== MGAL_10B062531 (Sulfhydryl light chain) in Mytilus galloprovincialis ==

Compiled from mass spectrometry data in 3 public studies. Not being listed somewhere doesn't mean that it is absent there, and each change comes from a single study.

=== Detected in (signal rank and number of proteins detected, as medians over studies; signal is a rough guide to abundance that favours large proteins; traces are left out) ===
  hemocytes [rank 140 of 1100 (1 study)]
  gill [rank 350 of 3600 (1 study)]
  oocytes [rank 470 of 2700 (1 study)]